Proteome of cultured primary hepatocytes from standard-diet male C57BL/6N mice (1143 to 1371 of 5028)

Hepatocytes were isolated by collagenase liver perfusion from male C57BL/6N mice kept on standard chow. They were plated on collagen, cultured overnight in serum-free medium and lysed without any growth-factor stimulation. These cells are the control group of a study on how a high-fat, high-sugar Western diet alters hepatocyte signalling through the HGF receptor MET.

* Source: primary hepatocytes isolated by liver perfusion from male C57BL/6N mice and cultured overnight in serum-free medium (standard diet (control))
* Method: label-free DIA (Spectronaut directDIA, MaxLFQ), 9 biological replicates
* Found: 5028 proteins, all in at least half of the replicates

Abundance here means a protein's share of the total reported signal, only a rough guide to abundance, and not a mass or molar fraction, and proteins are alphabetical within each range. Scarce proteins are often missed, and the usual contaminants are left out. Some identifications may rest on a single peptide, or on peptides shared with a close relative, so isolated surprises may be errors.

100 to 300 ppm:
ATP-binding cassette sub-family B member 6 (Abcb6); sn-1-specific diacylglycerol lipase ABHD11 (Abhd11); Actin-related protein 2 (Actr2); CD166 antigen (Alcam); Aminomethyltransferase, mitochondrial (Amt); ADP-ribosylation factor-like protein 8B (Arl8b); Actin-related protein 2/3 complex subunit 1B (Arpc1b); Basigin (Bsg); Caprin-1 (Caprin1); Cysteine--tRNA ligase, cytoplasmic (Cars1); Calpastatin (Cast); Chloride intracellular channel protein 1 (Clic1); N-acylneuraminate cytidylyltransferase (Cmas); Copine-1 (Cpne1); Cytochrome b5 type B (Cyb5b); Cytochrome P450 3A11 (Cyp3a11); Aromatic-L-amino-acid decarboxylase (Ddc); DnaJ homolog subfamily A member 3, mitochondrial (Dnaja3); Dynamin-1-like protein (Dnm1l); Fibrinogen alpha chain (Fga); Protein farnesyltransferase/geranylgeranyltransferase type-1 subunit alpha (Fnta); Lysosomal acid glucosylceramidase (Gba1).
Glutathione reductase, mitochondrial (Gsr); Heat shock protein 105 kDa (Hsph1); E3 ubiquitin-protein ligase HUWE1 (Huwe1); Importin-7 (Ipo7); Immunity-related GTPase family M protein 1 (Irgm1); Lysosomal alpha-mannosidase (Man2b1); Glutathione S-transferase 3, mitochondrial (Mgst3); NADH-ubiquinone oxidoreductase chain 1 (Mtnd1); Oxysterol-binding protein 1 (Osbp); 6-phosphofructo-2-kinase/fructose-2,6-bisphosphatase 1 (Pfkfb1); Phosphoglycerate kinase 2 (Pgk2); Serine/threonine-protein phosphatase PP1-alpha catalytic subunit (Ppp1ca); Hydroxyproline dehydrogenase (Prodh2); Proteasome subunit beta type-8 (Psmb8); 26S proteasome non-ATPase regulatory subunit 3 (Psmd3); 26S proteasome non-ATPase regulatory subunit 6 (Psmd6); Ras-related protein Rab-18 (Rab18); Retinol dehydrogenase 11 (Rdh11); Protein RER1 (Rer1); Sorting nexin-5 (Snx5); Signal peptidase complex subunit 2 (Spcs2); Dolichyl-diphosphooligosaccharide--protein glycosyltransferase subunit STT3B (Stt3b).
Heterogeneous nuclear ribonucleoprotein Q (Syncrip); TAR DNA-binding protein 43 (Tardbp); TFG protein (Tfg); Mitochondrial import inner membrane translocase subunit TIM44 (Timm44); Transmembrane emp24 domain-containing protein 7 (Tmed7); Titin (Ttn); von Willebrand factor A domain-containing protein 5A (Vwa5a); Zyxin (Zyx).

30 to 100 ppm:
ATP-binding cassette sub-family F member 1 (Abcf1); Broad substrate specificity ATP-binding cassette transporter ABCG2 (Abcg2); Cytosolic acyl coenzyme A thioester hydrolase (Acot7); Tartrate-resistant acid phosphatase type 5 (Acp5); Alpha-actinin-1 (Actn1); All-trans-retinol dehydrogenase [NAD(+)] ADH4 (Adh4); ADP-dependent glucokinase (Adpgk); Mitochondrial inner membrane m-AAA protease component AFG3L2 (Afg3l2); 1-acyl-sn-glycerol-3-phosphate acyltransferase beta (Agpat2); Activator of 90 kDa heat shock protein ATPase homolog 1 (Ahsa1); Aminoacyl tRNA synthase complex-interacting multifunctional protein 1 (Aimp1); Aldo-keto reductase a (Akr1c12); Annexin A1 (Anxa1); Annexin A3 (Anxa3); AP-1 complex subunit gamma-1 (Ap1g1); AP-2 complex subunit alpha-2 (Ap2a2); DNA repair nuclease/redox regulator APEX1 (Apex1); ADP-ribosylation factor-like protein 1 (Arl1); ADP-ribosylation factor-like protein 8A (Arl8a); Aspartyl/asparaginyl beta-hydroxylase (Asph); Outer mitochondrial transmembrane helix translocase (Atad1); Sodium/potassium-transporting ATPase subunit beta-3 (Atp1b3); ATP synthase F(1) complex subunit delta, mitochondrial (Atp5f1d); V-type proton ATPase 116 kDa subunit a 1 (Atp6v0a1).
V-type proton ATPase catalytic subunit A (Atp6v1a); V-type proton ATPase subunit B, brain isoform (Atp6v1b2); Ataxin-10 (Atxn10); Gamma-butyrobetaine dioxygenase (Bbox1); B-cell receptor-associated protein 31 (Bcap31); Biliverdin reductase A (Blvra); Macrophage-capping protein (Capg); Calpain small subunit 1 (Capns1); CD2-associated protein (Cd2ap); Coiled-coil-helix-coiled-coil-helix domain-containing protein 2 (Chchd2); CDGSH iron-sulfur domain-containing protein 2 (Cisd2); Chloride intracellular channel protein 4 (Clic4); Putative lipid scramblase CLPTM1 (Clptm1); Cytochrome c oxidase assembly factor 3 homolog, mitochondrial (Coa3); Ubiquinone biosynthesis monooxygenase COQ6, mitochondrial (Coq6); Catenin alpha-1 (Ctnna1); Catenin delta-1 (Ctnnd1); Cytochrome P450 2C40 (Cyp2c40); Cytochrome P450 2C50 (Cyp2c50); Leukotriene-B4 omega-hydroxylase 3 (Cyp4f14); Protein DDI1 homolog 2 (Ddi2); Probable ATP-dependent RNA helicase DDX6 (Ddx6); Deoxyribose-phosphate aldolase (Dera); Derlin-1 (Derl1).
DnaJ homolog subfamily A member 2 (Dnaja2); DnaJ homolog subfamily B member 11 (Dnajb11); Eukaryotic translation initiation factor 3 subunit H (Eif3h); Eukaryotic translation initiation factor 4E (Eif4e); Eukaryotic translation initiation factor 5B (Eif5b); ERO1-like protein alpha (Ero1a); RNA-binding protein EWS (Ewsr1); Fatty-acid amide hydrolase 1 (Faah); Oxaloacetate tautomerase Fahd2a, mitochondrial (Fahd2a); Phenylalanine--tRNA ligase alpha subunit (Farsa); F-box only protein 6 (Fbxo6); Adrenodoxin, mitochondrial (Fdx1); Ferrochelatase, mitochondrial (Fech); Fibrinogen beta chain (Fgb); Fibrinogen gamma chain (Fgg); FGGY carbohydrate kinase domain-containing protein (Fggy); Mitochondrial fission 1 protein (Fis1); Lysosomal alpha-glucosidase (Gaa); Guanidinoacetate N-methyltransferase (Gamt); GTP cyclohydrolase 1 (Gch1); Stalled ribosome sensor GCN1 (Gcn1); ATPase GET3 (Get3); FAD-linked sulfhydryl oxidase ALR (Gfer); Elongation factor G, mitochondrial (Gfm1).
GDP-L-fucose synthase (Gfus); GMP synthase [glutamine-hydrolyzing] (Gmps); Guanine nucleotide-binding protein G(I)/G(S)/G(O) subunit gamma-12 (Gng12); Glycerol-3-phosphate acyltransferase 1, mitochondrial (Gpam); Phospholipid hydroperoxide glutathione peroxidase GPX4 (Gpx4); Gasdermin-D (Gsdmd); Glutathione S-transferase Mu 5 (Gstm5); Glycogen [starch] synthase, liver (Gys2); H-2 class I histocompatibility antigen, TLA(B) alpha chain (H2-T3); Alpha globin 1 (Hba-a1); Adenosine 5'-monophosphoramidase HINT1 (Hint1); Heterogeneous nuclear ribonucleoprotein A1 (Hnrnpa1); Importin-5 (Ipo5); Ras GTPase-activating-like protein IQGAP1 (Iqgap1); La-related protein 1 (Larp1); Leucine--tRNA ligase, cytoplasmic (Lars1); Lipase maturation factor 1 (Lmf1); Lon protease homolog 2, peroxisomal (Lonp2); Lysophospholipase-like protein 1 (Lyplal1); Amine oxidase [flavin-containing] A (Maoa); Microtubule-associated protein RP/EB family member 1 (Mapre1); Methionine--tRNA ligase, cytoplasmic (Mars1); Malignant T-cell-amplified sequence 1 (Mcts1); Mitochondrial pyruvate carrier 1 (Mpc1).
Small ribosomal subunit protein mS23 (Mrps23); Small ribosomal subunit protein mS34 (Mrps34); 5-formyltetrahydrofolate cyclo-ligase (Mthfsl); NADH-ubiquinone oxidoreductase chain 4 (Mtnd4); Metaxin-1 (Mtx1); Murinoglobulin-1 (Mug1); Major urinary protein 2 (Mup2); Myeloid-derived growth factor (Mydgf); Unconventional myosin-Ib (Myo1b); N-acetylneuraminate-9-phosphate synthase (Nans); Alpha-soluble NSF attachment protein (Napa); BOS complex subunit NCLN (Ncln); NADH dehydrogenase [ubiquinone] 1 alpha subcomplex subunit 3 (Ndufa3); NADH dehydrogenase [ubiquinone] 1 beta subcomplex subunit 8, mitochondrial (Ndufb8); Glycylpeptide N-tetradecanoyltransferase 1 (Nmt1); 5'(3')-deoxyribonucleotidase, cytosolic type (Nt5c); ORM1-like protein 3 (Ormdl3); Platelet-activating factor acetylhydrolase IB subunit alpha2 (Pafah1b2); Peroxisomal membrane protein 11A (Pex11a); Glycerol-3-phosphate phosphatase (Pgp); Membrane-associated progesterone receptor component 2 (Pgrmc2); Group XIIB secretory phospholipase A2-like protein (Pla2g12b); 5'-3' exonuclease PLD3 (Pld3); Mitochondrial-processing peptidase subunit alpha (Pmpca).
Serine/threonine-protein phosphatase PP1-beta catalytic subunit (Ppp1cb); Ribose-phosphate pyrophosphokinase 1 (Prps1); 26S proteasome regulatory subunit 10B (Psmc6); Prostaglandin E synthase 2 (Ptges2); Prostaglandin E synthase 3 (Ptges3); Ras-related protein Ral-A (Rala); Ran-specific GTPase-activating protein (Ranbp1); Histone-binding protein RBBP7 (Rbbp7); All-trans-retinol 13,14-reductase (Retsat); Oligoribonuclease, mitochondrial (Rexo2); Small ribosomal subunit protein uS14 (Rps29); Ras suppressor protein 1 (Rsu1); RNA-splicing ligase RtcB homolog (Rtcb); NAD(P)H oxidoreductase RTN4IP1, mitochondrial (Rtn4ip1); Ribosome maturation protein SBDS (Sbds); Sec1 family domain-containing protein 1 (Scfd1); Retinoid-inducible serine carboxypeptidase (Scpep1); Protein SEC13 homolog (Sec13); Vesicle-trafficking protein SEC22b (Sec22b); SEC24 homolog C, COPII coat complex component (Sec24c); Septin-2 (Septin2); Splicing factor, proline- and glutamine-rich (Sfpq); Solute carrier family 35 (UDP-N-acetylglucosamine (UDP-GlcNAc) transporter), member 3 (Slc35a3); Solute carrier family 37 (glucose-6-phosphate transporter), member 4 (Slc37a4).
E3 ubiquitin-protein ligase SMURF1 (Smurf1); U1 small nuclear ribonucleoprotein 70 kDa (Snrnp70); Small nuclear ribonucleoprotein Sm D2 (Snrpd2); Sorting nexin-2 (Snx2); Snx3; Spectrin alpha chain, non-erythrocytic 1 (Sptan1); Sequestosome-1 (Sqstm1); Signal recognition particle subunit SRP54 (Srp54); Serine/arginine-rich splicing factor 7 (Srsf7); Signal transducer and activator of transcription 3 (Stat3); Steryl-sulfatase (Sts); Surfeit locus protein 4 (Surf4); Tapasin (Tapbp); Tubulin-specific chaperone cofactor E-like protein (Tbcel); Transmembrane protein 214 (Tmem214); Transmembrane protein 256 (Tmem256); Transmembrane protein 43 (Tmem43); Lamina-associated polypeptide 2, isoforms alpha/zeta (Tmpo); Mitochondrial import receptor subunit TOM22 homolog (Tomm22); Tripeptidyl-peptidase 2 (Tpp2); Transcription intermediary factor 1-beta (Trim28); Tetratricopeptide repeat protein 21B (Ttc21b); Tetratricopeptide repeat protein 39C (Ttc39c); Tubulin beta-4A chain (Tubb4a).
Splicing factor U2AF 65 kDa subunit (U2af2); UBX domain-containing protein 1 (Ubxn1); E3 UFM1-protein ligase 1 (Ufl1); UDP-glucuronosyltransferase (Ugt2b35); Beta-ureidopropionase (Upb1); Regulator of nonsense transcripts 1 (Upf1); Vesicle-associated membrane protein-associated protein B (Vapb); Tryptophan--tRNA ligase, cytoplasmic (Wars1); Tyrosine--tRNA ligase, cytoplasmic (Yars1).